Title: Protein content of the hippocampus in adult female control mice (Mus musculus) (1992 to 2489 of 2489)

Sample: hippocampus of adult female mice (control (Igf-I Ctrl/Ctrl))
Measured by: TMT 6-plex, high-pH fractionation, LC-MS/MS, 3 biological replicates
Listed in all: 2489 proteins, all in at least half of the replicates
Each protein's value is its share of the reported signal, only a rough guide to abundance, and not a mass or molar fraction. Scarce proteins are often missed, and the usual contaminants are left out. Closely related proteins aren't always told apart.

gene	name	abundance (ppm)
Snx30	Sorting nexin-30	21
Nrap	Nebulin-related-anchoring protein	21
Exoc2	Exocyst complex component 2	21
Jam3	Junctional adhesion molecule C	21
Nol3	Nucleolar protein 3	21
Hnrnph3	Heterogeneous nuclear ribonucleoprotein H3	21
Eml2	Echinoderm microtubule-associated protein-like 2	21
Sec24b	SEC24 homolog B, COPII coat complex component	21
Gclm	Glutamate--cysteine ligase regulatory subunit	21
Nudcd3	NudC domain-containing protein 3	21
Emb	Embigin	21
Specc1	Cytospin-B	21
Picalm	Phosphatidylinositol-binding clathrin assembly protein	21
Copg1	Coatomer subunit gamma-1	21
Rcc2	Protein RCC2	21
Caprin1	Caprin-1	21
Adrm1	Proteasomal ubiquitin receptor ADRM1	21
Rras2/Rras	Ras-related protein R-Ras2	21
Pef1	Peflin	21
Mcu	Calcium uniporter protein, mitochondrial	21
Isoc1	Isochorismatase domain-containing protein 1	20
Rbm39	RNA-binding protein 39	20
Pcbp3	Poly(rC)-binding protein 3	20
Srrm2	Serine/arginine repetitive matrix protein 2	20
Kctd4	BTB/POZ domain-containing protein KCTD4	20
Lactb	Serine beta-lactamase-like protein LACTB, mitochondrial	20
Armc6	Armadillo repeat-containing protein 6	20
Guk1	Guanylate kinase	20
Shisa7	Protein shisa-7	20
Ylpm1	YLP motif-containing protein 1	20
Rwdd1	RWD domain-containing protein 1	20
Tjp2	Tight junction protein 2	20
Rpl9	Large ribosomal subunit protein uL6	20
Dhx15	ATP-dependent RNA helicase DHX15	20
Elp4	Elongator complex protein 4	20
Erh	Enhancer of rudimentary homolog	20
Armc8	Armadillo repeat-containing protein 8	20
Arhgef11	Rho guanine nucleotide exchange factor 11	20
Ppfia4	Liprin-alpha 4	20
Rtn4rl2	Reticulon-4 receptor-like 2	20
Chmp1a	Charged multivesicular body protein 1a	20
Ppp1r1a	Protein phosphatase 1 regulatory subunit 1A	20
Rbp1	Retinol-binding protein 1	20
Cep170	Centrosomal protein of 170 kDa	19
Ddi2	Protein DDI1 homolog 2	19
Stk24/Stk26/Stk25	Serine/threonine-protein kinase 24	19
Tpr	Nucleoprotein TPR	19
Rmdn1	Regulator of microtubule dynamics protein 1	19
Map4k3	Mitogen-activated protein kinase kinase kinase kinase 3	19
Pank4	4'-phosphopantetheine phosphatase	19
Gatm	Glycine amidinotransferase, mitochondrial	19
Sumo3/Sumo2	Small ubiquitin-related modifier 3	19
Rab31/Rab22a	Ras-related protein Rab-31	19
Atad1	Outer mitochondrial transmembrane helix translocase	19
Adss1	Adenylosuccinate synthetase isozyme 1	19
Eif1	Eukaryotic translation initiation factor 1	19
Tubg2/Tubg1	Tubulin gamma-2 chain	19
Tsg101	Tumor susceptibility gene 101 protein	19
Rad23a	UV excision repair protein RAD23 homolog A	19
Tubgcp3	Gamma-tubulin complex component 3	19
Ncoa5	Nuclear receptor coactivator 5	19
Reps1	RalBP1-associated Eps domain-containing protein 1	19
Dclk2	Serine/threonine-protein kinase DCLK2	19
Slc25a51	Mitochondrial nicotinamide adenine dinucleotide transporter SLC25A51	19
Sipa1l3	Signal-induced proliferation-associated 1-like protein 3	19
Ccdc92	Coiled-coil domain-containing protein 92	19
Gmppb	Mannose-1-phosphate guanylyltransferase catalytic subunit beta	19
Rabl6	Rab-like protein 6	19
Nudt9/Trpm2	ADP-ribose pyrophosphatase, mitochondrial	19
Lamp2	Lysosome-associated membrane glycoprotein 2	19
Nagk	N-acetyl-D-glucosamine kinase	19
Cit	Citron Rho-interacting kinase	18
Cpne5/Cpne9/Cpne8	Copine-5	18
Pick1	PRKCA-binding protein	18
Bpgm	Bisphosphoglycerate mutase	18
Qars1	Glutamine--tRNA ligase	18
Rps28	Small ribosomal subunit protein eS28	18
Ufd1	Ubiquitin recognition factor in ER-associated degradation protein 1	18
Pitpnc1	Cytoplasmic phosphatidylinositol transfer protein 1	18
Kif21a	Kinesin-like protein KIF21A	18
Ankmy2	Ankyrin repeat and MYND domain-containing protein 2	18
Ccar1	Cell division cycle and apoptosis regulator protein 1	18
Abracl	Costars family protein ABRACL	18
Hp1bp3	Heterochromatin protein 1-binding protein 3	18
Cpne1	Copine-1	18
Dpy30	Protein dpy-30 homolog	18
Gfm1	Elongation factor G, mitochondrial	18
Itga6	Integrin alpha-6	18
Gnpda2	Glucosamine-6-phosphate deaminase 2	18
Fubp1	Far upstream element-binding protein 1	18
Pgm3	Phosphoacetylglucosamine mutase	18
Ogfr	Opioid growth factor receptor	18
Hmgcs1	Hydroxymethylglutaryl-CoA synthase, cytoplasmic	18
Ocrl	Inositol polyphosphate 5-phosphatase OCRL	18
Timm50	Mitochondrial import inner membrane translocase subunit TIM50	18
Tpm2	Tropomyosin beta chain	18
Gstm7/Gstm2	Glutathione S-transferase Mu 7	17
Opalin	Opalin	17
Rapgef4	Rap guanine nucleotide exchange factor 4	17
H2az2/H2az1	Histone H2A.V	17
Ephx1	Epoxide hydrolase 1	17
Tinagl1	Tubulointerstitial nephritis antigen-like	17
Kcnj10	ATP-sensitive inward rectifier potassium channel 10	17
Wfs1	Wolframin	17
Kifap3	Kinesin-associated protein 3	17
Mri1	Methylthioribose-1-phosphate isomerase	17
Nwd2	NACHT and WD repeat domain-containing protein 2	17
Chl1	Neural cell adhesion molecule L1-like protein	17
Enpp6	Glycerophosphocholine cholinephosphodiesterase ENPP6	17
Eif6	Eukaryotic translation initiation factor 6	17
Gmpr2	GMP reductase 2	17
Nrbp2	Nuclear receptor-binding protein 2	17
Nisch	Nischarin	17
Dhrs1	Dehydrogenase/reductase SDR family member 1	17
Asl	Argininosuccinate lyase	17
Slc27a4	Long-chain fatty acid transport protein 4	17
Hnmt	Histamine N-methyltransferase	17
Tph2/Tph1	Tryptophan 5-hydroxylase 2	17
Cdh2	Cadherin-2	17
Trappc9	Trafficking protein particle complex subunit 9	17
Vps18	Vacuolar protein sorting-associated protein 18 homolog	17
Clint1	Clathrin interactor 1	17
Smpd3	Sphingomyelin phosphodiesterase 3	17
Inf2	Inverted formin-2	17
Eif2s3x/Eif2s3y	Eukaryotic translation initiation factor 2 subunit 3, X-linked	17
Tacc1	Transforming acidic coiled-coil-containing protein 1	17
Trim32	E3 ubiquitin-protein ligase TRIM32	17
Rab8b	Ras-related protein Rab-8B	16
Reep2	Receptor expression-enhancing protein 2	16
Tln1	Talin-1	16
Ttll12	Tubulin--tyrosine ligase-like protein 12	16
Clstn1	Calsyntenin-1	16
Mettl13	eEF1A lysine and N-terminal methyltransferase	16
Nup54	Nuclear pore complex protein Nup54	16
Csad	Cysteine sulfinic acid decarboxylase	16
Hmgcl	Hydroxymethylglutaryl-CoA lyase, mitochondrial	16
Svop	Synaptic vesicle 2-related protein	16
Chm	Rab proteins geranylgeranyltransferase component A 1	16
Fto	Alpha-ketoglutarate-dependent dioxygenase FTO	16
Erc1	ELKS/Rab6-interacting/CAST family member 1	16
Ap3s2	AP-3 complex subunit sigma-2	16
Rgs6	Regulator of G-protein signaling 6	16
Itgav	Integrin alpha-V	16
Igsf21	Immunoglobulin superfamily member 21	16
Vac14	Protein VAC14 homolog	16
Slc1a4	Neutral amino acid transporter A	16
Hsd17b12	Very-long-chain 3-oxoacyl-CoA reductase	16
Lnpep	Leucyl-cystinyl aminopeptidase	16
Uap1	UDP-N-acetylhexosamine pyrophosphorylase	16
Dock9	Dedicator of cytokinesis protein 9	16
Mpdz	Multiple PDZ domain protein	16
Rlbp1	Retinaldehyde-binding protein 1	16
Cnpy3	Protein canopy homolog 3	16
Aimp1	Aminoacyl tRNA synthase complex-interacting multifunctional protein 1	16
Nid2	Nidogen-2	16
Usp47	Ubiquitin carboxyl-terminal hydrolase 47	15
Nucb1	Nucleobindin-1	15
Ppp1r12c	Protein phosphatase 1 regulatory subunit 12C	15
Rmdn3	Regulator of microtubule dynamics protein 3	15
Ptpn23	Tyrosine-protein phosphatase non-receptor type 23	15
Pacs2	Phosphofurin acidic cluster sorting protein 2	15
Eif2b2	Translation initiation factor eIF2B subunit beta	15
Arvcf	Splicing regulator ARVCF	15
Acaca	Acetyl-CoA carboxylase 1	15
S100a1	Protein S100-A1	15
Stx7	Syntaxin-7	15
Iqgap2	Ras GTPase-activating-like protein IQGAP2	15
Psd	PH and SEC7 domain-containing protein 1	15
Vps50	Syndetin	15
Clic4	Chloride intracellular channel protein 4	15
Gpcpd1	Glycerophosphocholine phosphodiesterase GPCPD1	15
Cyria	CYFIP-related Rac1 interactor A	15
Tra2a	Transformer-2 protein homolog alpha	15
S100a16	Protein S100-A16	15
Washc2	WASH complex subunit 2	15
Rdh14	Retinol dehydrogenase 14	15
Eif3k	Eukaryotic translation initiation factor 3 subunit K	15
Ppp6r3	Serine/threonine-protein phosphatase 6 regulatory subunit 3	15
Rpl17	Large ribosomal subunit protein uL22	15
Cacna2d2	Voltage-dependent calcium channel subunit alpha-2/delta-2	15
Gmds	GDP-mannose 4,6 dehydratase	15
Slc25a42	Mitochondrial coenzyme A transporter SLC25A42	14
Cdh10	Cadherin-10	14
Rtn4ip1	NAD(P)H oxidoreductase RTN4IP1, mitochondrial	14
Etf1	Eukaryotic peptide chain release factor subunit 1	14
Fam171b	Protein FAM171B	14
Trappc2l	Trafficking protein particle complex subunit 2-like protein	14
Cacnb3	Voltage-dependent L-type calcium channel subunit beta-3	14
Dcaf8	DDB1- and CUL4-associated factor 8	14
Trap1	Heat shock protein 75 kDa, mitochondrial	14
Hap1	Huntingtin-associated protein 1	14
Plxnb1	Plexin-B1	14
Ccdc177	Coiled-coil domain-containing protein 177	14
Pdcd10	Programmed cell death protein 10	14
Ighg2b	Immunoglobulin heavy constant gamma 2B	14
Cdip1	Cell death-inducing p53-target protein 1	14
Apip	Methylthioribulose-1-phosphate dehydratase	14
Atxn2l	Ataxin-2-like protein	14
Twf1	Twinfilin-1	14
Smpd1	Sphingomyelin phosphodiesterase	14
Txndc5	Thioredoxin domain-containing protein 5	14
Ttc1	Tetratricopeptide repeat protein 1	14
Atp6v1g1	V-type proton ATPase subunit G 1	14
Slc2a13	Proton myo-inositol cotransporter	14
Vta1	Vacuolar protein sorting-associated protein VTA1 homolog	14
Tnpo1	Transportin-1	14
Gpc1	Glypican-1	14
Rufy2	RUN and FYVE domain-containing protein 2	14
Slc44a2	Choline transporter-like protein 2	14
Slirp	SRA stem-loop-interacting RNA-binding protein, mitochondrial	14
Lsm8	U6 snRNA-associated Sm-like protein LSm8	14
Dgki	Diacylglycerol kinase iota	14
Aip	AH receptor-interacting protein	14
Pigs	GPI-anchor transamidase component PIGS	14
Scg3	Secretogranin-3	13
Ttc38	Tetratricopeptide repeat protein 38	13
Atad3a	ATPase family AAA domain-containing protein 3A	13
Osbpl8	Oxysterol-binding protein-related protein 8	13
Tbc1d10b	TBC1 domain family member 10B	13
Hopx	Homeodomain-only protein	13
Arpp21	cAMP-regulated phosphoprotein 21	13
Nolc1	Nucleolar and coiled-body phosphoprotein 1	13
Vps26a	Vacuolar protein sorting-associated protein 26A	13
Pitpnb	Phosphatidylinositol transfer protein beta isoform	13
Pde4d	3',5'-cyclic-AMP phosphodiesterase 4D	13
Mthfd1l	Monofunctional C1-tetrahydrofolate synthase, mitochondrial	13
Chmp7	Charged multivesicular body protein 7	13
S1pr1	Sphingosine 1-phosphate receptor 1	13
Calu	Calumenin	13
Baiap3	BAI1-associated protein 3	13
Abhd14b	Putative protein-lysine deacylase ABHD14B	13
Arfip2	Arfaptin-2	13
Atg7	Ubiquitin-like modifier-activating enzyme ATG7	13
Pkp4	Plakophilin-4	13
Pfdn2	Prefoldin subunit 2	13
Ccm2	Cerebral cavernous malformations protein 2 homolog	13
Ptk2	Focal adhesion kinase 1	13
Sec13	Protein SEC13 homolog	13
Dcaf7	DDB1- and CUL4-associated factor 7	13
Hdac11	Histone deacetylase 11	13
Dab2ip	Disabled homolog 2-interacting protein	13
Gnl1	Guanine nucleotide-binding protein-like 1	12
Fam114a2	Protein FAM114A2	12
Mccc1	Methylcrotonoyl-CoA carboxylase subunit alpha, mitochondrial	12
Cops7b	COP9 signalosome complex subunit 7b	12
Stx6	Syntaxin-6	12
Usp32	Ubiquitin carboxyl-terminal hydrolase 32	12
Gmppa	Mannose-1-phosphate guanylyltransferase regulatory subunit alpha	12
Afdn	Afadin	12
Hspg2	Basement membrane-specific heparan sulfate proteoglycan core protein	12
Smarcc2/Smarcc1	SWI/SNF complex subunit SMARCC2	12
Nploc4	Nuclear protein localization protein 4 homolog	12
Pex19	Peroxisomal biogenesis factor 19	12
Txlna	Alpha-taxilin	12
Hip1	Huntingtin-interacting protein 1	12
Dip2b	Disco-interacting protein 2 homolog B	12
Vps36	Vacuolar protein-sorting-associated protein 36	12
Snap29	Synaptosomal-associated protein 29	12
Slc25a27	Mitochondrial uncoupling protein 4	12
Rab15	Ras-related protein Rab-15	12
AW551984	von Willebrand factor A domain-containing protein 5A	12
Idi1	Isopentenyl-diphosphate Delta-isomerase 1	12
Slc9a7	Sodium/hydrogen exchanger 7	12
Mcts1	Malignant T-cell-amplified sequence 1	12
Klc2	Kinesin light chain 2	12
Prkacb	cAMP-dependent protein kinase catalytic subunit beta	12
Ufl1	E3 UFM1-protein ligase 1	12
Nans	N-acetylneuraminate-9-phosphate synthase	12
Dcun1d1	DCN1-like protein 1	12
Carm1	Histone-arginine methyltransferase CARM1	11
Adgrb3	Adhesion G protein-coupled receptor B3	11
Gipc1	PDZ domain-containing protein GIPC1	11
Ociad2	OCIA domain-containing protein 2	11
Tubb6	Tubulin beta-6 chain	11
Eef1e1	Eukaryotic translation elongation factor 1 epsilon-1	11
Aspscr1	Tether containing UBX domain for GLUT4	11
Snrnp70	U1 small nuclear ribonucleoprotein 70 kDa	11
Fntb	Protein farnesyltransferase subunit beta	11
Sorl1	Sortilin-related receptor	11
Akt3	RAC-gamma serine/threonine-protein kinase	11
Coq9	Ubiquinone biosynthesis protein COQ9, mitochondrial	11
Map7d1	MAP7 domain-containing protein 1	11
Comt	Catechol O-methyltransferase	11
Ubl4a	Ubiquitin-like protein 4A	11
Eps15	Epidermal growth factor receptor substrate 15	11
Ddost	Dolichyl-diphosphooligosaccharide--protein glycosyltransferase 48 kDa subunit	11
Htatsf1	17S U2 SnRNP complex component HTATSF1	11
Tecr	Very-long-chain enoyl-CoA reductase	11
Dgkh	Diacylglycerol kinase eta	11
Usp4	Ubiquitin carboxyl-terminal hydrolase 4	11
Rimoc1	RAB7A-interacting MON1-CCZ1 complex subunit 1	11
Lamtor2	Ragulator complex protein LAMTOR2	11
Ipo11	Importin-11	11
Cand2	Cullin-associated NEDD8-dissociated protein 2	11
Wipi2	WD repeat domain phosphoinositide-interacting protein 2	11
Acbd6	Acyl-CoA-binding domain-containing protein 6	11
Palmd	Palmdelphin	11
Oxsr1	Serine/threonine-protein kinase OSR1	10
Dmwd	Dystrophia myotonica WD repeat-containing protein	10
Pbdc1	Protein PBDC1	10
Cntn2	Contactin-2	10
Shisa4	Protein shisa-4	10
Vps16	Vacuolar protein sorting-associated protein 16 homolog	10
Apba2	Amyloid-beta A4 precursor protein-binding family A member 2	10
Hectd4	HECT domain E3 ubiquitin protein ligase 4	10
Mrps23	Small ribosomal subunit protein mS23	10
Pcdh9	Protocadherin 9	10
Macrod1	ADP-ribose glycohydrolase MACROD1	10
Nrdc	Nardilysin	10
Gstk1	Glutathione S-transferase kappa 1	10
Scg5	Neuroendocrine protein 7B2	10
Pls1	Plastin-1	10
Agpat3	1-acyl-sn-glycerol-3-phosphate acyltransferase gamma	10
G3bp1	Ras GTPase-activating protein-binding protein 1	10
Pdp1	[Pyruvate dehydrogenase [acetyl-transferring]]-phosphatase 1, mitochondrial	10
Habp4	Intracellular hyaluronan-binding protein 4	10
Arfgef3	Brefeldin A-inhibited guanine nucleotide-exchange protein 3	10
Kifbp	KIF-binding protein	10
Vamp3	Vesicle-associated membrane protein 3	10
C4b	Complement C4-B	9.9
Abhd12	Lysophosphatidylserine lipase ABHD12	9.9
Cracd	Capping protein-inhibiting regulator of actin dynamics	9.9
Fmr1	Fragile X messenger ribonucleoprotein 1	9.9
Btbd17	BTB/POZ domain-containing protein 17	9.9
Epm2aip1	EPM2A-interacting protein 1	9.9
Ddx42	ATP-dependent RNA helicase DDX42	9.9
Dnajc11	DnaJ homolog subfamily C member 11	9.8
Nrp1	Neuropilin-1	9.8
Ppp2r5c	Serine/threonine-protein phosphatase 2A 56 kDa regulatory subunit gamma isoform	9.8
Upf2	Regulator of nonsense transcripts 2	9.8
Lars2	Probable leucine--tRNA ligase, mitochondrial	9.8
Stag2/Stag1	Cohesin subunit SA-2	9.7
Elmo2	Engulfment and cell motility protein 2	9.7
Pakap	PALM2-AKAP2 fusion protein	9.6
Gabarapl1/Gabarap	Gamma-aminobutyric acid receptor-associated protein-like 1	9.6
Rab33b/Rab33a	Ras-related protein Rab-33B	9.5
Tbc1d24	TBC1 domain family member 24	9.5
Ctnnbl1	Beta-catenin-like protein 1	9.3
Comtd1	Catechol O-methyltransferase domain-containing protein 1	9.1
Pacsin3	Protein kinase C and casein kinase II substrate protein 3	9.1
Cadps2	Calcium-dependent secretion activator 2	9.1
Sdc4	Syndecan-4	9
Aamdc	Mth938 domain-containing protein	8.9
Eif3d	Eukaryotic translation initiation factor 3 subunit D	8.9
Mark2	Serine/threonine-protein kinase MARK2	8.8
Lrrfip1	Leucine rich repeat (in FLII) interacting protein 1	8.7
Tcerg1	Transcription elongation regulator 1	8.7
Paip1	Polyadenylate-binding protein-interacting protein 1	8.7
RtcA	RNA 3'-terminal phosphate cyclase	8.7
Stk39	STE20/SPS1-related proline-alanine-rich protein kinase	8.7
Alyref	THO complex subunit 4	8.7
Mtr	Methionine synthase	8.6
Lrrc8a/Lrrc8c	Volume-regulated anion channel subunit LRRC8A	8.6
Ndufaf3	NADH dehydrogenase [ubiquinone] 1 alpha subcomplex assembly factor 3	8.6
Fgb	Fibrinogen beta chain	8.5
Pfdn4	Prefoldin subunit 4	8.5
Mtmr2	Phosphatidylinositol-3,5-bisphosphate 3-phosphatase MTMR2	8.5
Nudt2	Bis(5'-nucleosyl)-tetraphosphatase [asymmetrical]	8.4
Smap	Small acidic protein	8.4
Mtmr9	Myotubularin-related protein 9	8.4
Dnajb2	DnaJ homolog subfamily B member 2	8.4
Sptbn4	Spectrin beta chain	8.3
Wrnip1	ATPase WRNIP1	8.2
Retreg2	Reticulophagy regulator 2	8.2
Plin3	Perilipin-3	8
Mtss2	Protein MTSS 2	8
Iqsec3	IQ motif and SEC7 domain-containing protein 3	7.9
Dhodh	Dihydroorotate dehydrogenase (quinone), mitochondrial	7.9
Apba1	Amyloid-beta A4 precursor protein-binding family A member 1	7.9
Aldh3b1/Aldh3a1	Aldehyde dehydrogenase family 3 member B1	7.9
Rasgrf1	Ras-specific guanine nucleotide-releasing factor 1	7.9
Capn5	Calpain-5	7.8
Dctn5	Dynactin subunit 5	7.8
Prpf6	Pre-mRNA-processing factor 6	7.8
C3	Complement C3	7.8
Lmtk3	Serine/threonine-protein kinase LMTK3	7.8
Pnma8b	PNMA family member 8B	7.8
Actl6b/Actl6a	Actin-like protein 6B	7.8
Rrbp1	Ribosome-binding protein 1	7.8
Gns	N-acetylglucosamine-6-sulfatase	7.7
Nt5m	5'(3')-deoxyribonucleotidase, mitochondrial	7.7
Lrpap1	Alpha-2-macroglobulin receptor-associated protein	7.7
Nedd4	E3 ubiquitin-protein ligase NEDD4	7.6
Rps27/Rps27l	Small ribosomal subunit protein eS27	7.6
Syt12	Synaptotagmin-12	7.4
Sel1l	Protein sel-1 homolog 1	7.4
Fkbp15	FK506-binding protein 15	7.4
Vipas39	Spermatogenesis-defective protein 39 homolog	7.4
Tmx4	Thioredoxin-related transmembrane protein 4	7.4
Chd4/Chd5	Chromodomain-helicase-DNA-binding protein 4	7.4
Cth	Cystathionine gamma-lyase	7.3
Fnta	Protein farnesyltransferase/geranylgeranyltransferase type-1 subunit alpha	7.3
Dtna	Dystrobrevin alpha	7.2
Nrbp1	Nuclear receptor-binding protein	7.2
Shmt2	Serine hydroxymethyltransferase, mitochondrial	7.2
Hbs1l	HBS1-like protein	7.1
Ctnna1	Catenin alpha-1	7.1
Dgke	Diacylglycerol kinase epsilon	7
Cuta	Protein CutA	6.9
Tdrkh	Tudor and KH domain-containing protein	6.9
Rbm14	RNA-binding protein 14	6.9
Crat	Carnitine O-acetyltransferase	6.8
Heatr5b	HEAT repeat-containing protein 5B	6.8
Api5	Apoptosis inhibitor 5	6.8
Pcnt	Pericentrin	6.7
Ufsp2	Ufm1-specific protease 2	6.7
Nfu1	NFU1 iron-sulfur cluster scaffold homolog, mitochondrial	6.6
Aarsd1	Alanyl-tRNA editing protein Aarsd1	6.6
Tfam	Transcription factor A, mitochondrial	6.6
Micu1	Calcium uptake protein 1, mitochondrial	6.6
Sphkap	A-kinase anchor protein SPHKAP	6.6
Ube3c	Ubiquitin-protein ligase E3C	6.6
Snrpd2	Small nuclear ribonucleoprotein Sm D2	6.5
Eif3g	Eukaryotic translation initiation factor 3 subunit G	6.5
Pdk2	[Pyruvate dehydrogenase (acetyl-transferring)] kinase isozyme 2, mitochondrial	6.5
Babam2	BRISC and BRCA1-A complex member 2	6.5
Ptges2	Prostaglandin E synthase 2	6.5
Grn	Progranulin	6.5
Lztfl1	Leucine zipper transcription factor-like protein 1	6.5
Tsnax	Translin-associated protein X	6.4
Mtmr1	Phosphatidylinositol-3-phosphate phosphatase MTMR1	6.4
Eif2b5	Translation initiation factor eIF2B subunit epsilon	6.4
Oplah	5-oxoprolinase	6.4
Commd3	COMM domain-containing protein 3	6.4
Stx8	Syntaxin-8	6.3
Washc5	WASH complex subunit 5	6.3
Dgkq	Diacylglycerol kinase theta	6.3
Aldh18a1	Delta-1-pyrroline-5-carboxylate synthase	6.2
Prkcd	Protein kinase C delta type	6.2
Camkk2	Calcium/calmodulin-dependent protein kinase kinase 2	6.2
Kng2	Kininogen 2	6.2
Gfer	FAD-linked sulfhydryl oxidase ALR	5.9
Urod	Uroporphyrinogen decarboxylase	5.9
Ranbp2	E3 SUMO-protein ligase RanBP2	5.9
Tomm22	Mitochondrial import receptor subunit TOM22 homolog	5.7
Sarm1	NAD(+) hydrolase SARM1	5.6
Hook3	Protein Hook homolog 3	5.6
Gtf2f1	General transcription factor IIF subunit 1	5.6
Larp1	La-related protein 1	5.6
Csnk1a1	Casein kinase I isoform alpha	5.5
Rars2	Probable arginine--tRNA ligase, mitochondrial	5.5
Golph3	Golgi phosphoprotein 3	5.4
Mvb12b	Multivesicular body subunit 12B	5.3
Exoc3	Exocyst complex component 3	5.2
Chga	Chromogranin-A	5.1
Kpna6	Importin subunit alpha-7	5.1
Luzp1	Leucine zipper protein 1	5
Cc2d1a	Coiled-coil and C2 domain-containing protein 1A	4.9
Mrpl39	Large ribosomal subunit protein mL39	4.9
Pcyox1	Prenylcysteine oxidase 1	4.7
Bcar1/Nedd9	Breast cancer anti-estrogen resistance protein 1	4.7
Slc25a25	Mitochondrial adenyl nucleotide antiporter SLC25A25	4.6
Tenm1	Teneurin-1	4.6
Timm13	Mitochondrial import inner membrane translocase subunit Tim13	4.6
Rbm3	RNA-binding protein 3	4.6
Tubb1	Tubulin beta-1 chain	4.6
Czib	CXXC motif containing zinc binding protein	4.6
Abhd16a	Phosphatidylserine lipase ABHD16A	4.6
Atp9b/Atp9a	Probable phospholipid-transporting ATPase IIB	4.4
Napepld	N-acyl-phosphatidylethanolamine-hydrolyzing phospholipase D	4.3
Sh3kbp1	SH3 domain-containing kinase-binding protein 1	4.3
Tamalin	General receptor for phosphoinositides 1-associated scaffold protein	4.3
Prrt3	Proline-rich transmembrane protein 3	4.2
Cfap418	Cilia- and flagella-associated protein 418	4.2
Fga	Fibrinogen alpha chain	4.1
Mvp	Major vault protein	3.7
Nit1	Deaminated glutathione amidase	3.7
Gsdme	Gasdermin-E	3.5
Mtfr1l	Mitochondrial fission regulator 1-like	3.5
S100a11	Protein S100-A11	3.5
Itm2c	Integral membrane protein 2C	3.4
Tomm40	Mitochondrial import receptor subunit TOM40 homolog	3.4
Mfn1	Mitofusin-1	3.3
L2hgdh	L-2-hydroxyglutarate dehydrogenase, mitochondrial	3.3
Gdap1	Ganglioside-induced differentiation-associated protein 1	3.3
Snx32	Sorting nexin-32	3.3
Limch1	LIM and calponin homology domains-containing protein 1	3.2
Rab27b	Ras-related protein Rab-27B	3.2
Tiprl	TIP41-like protein	3.2
Pcdh10	Protocadherin 10	3.1
Mrpl10	Large ribosomal subunit protein uL10m	2.9
Exoc5	Exocyst complex component 5	2.9
Timm10b	Mitochondrial import inner membrane translocase subunit Tim10 B	2.9
Smcr8	Guanine nucleotide exchange protein SMCR8	2.6
Plcl2	Inactive phospholipase C-like protein 2	2.6
Dpm1	Dolichol-phosphate mannosyltransferase subunit 1	2.5
Arhgef17	Rho guanine nucleotide exchange factor 17	2.4
Ralgapb	Ral GTPase-activating protein subunit beta	2.2
Cd99l2	CD99 antigen-like protein 2	2.2
Lama5	Laminin subunit alpha-5	2.1
Tcp11l1	T-complex protein 11-like protein 1	2
Tkfc	Triokinase/FMN cyclase	1.9
Ipo9	Importin-9	1.8
Tmf1	TATA element modulatory factor	1.7
Sart1	U4/U6.U5 tri-snRNP-associated protein 1	1.4
C1qa	Complement C1q subcomponent subunit A	1.1
Polr2h	DNA-directed RNA polymerases I, II, and III subunit RPABC3	0.6
Bsdc1	BSD domain-containing protein 1	0.57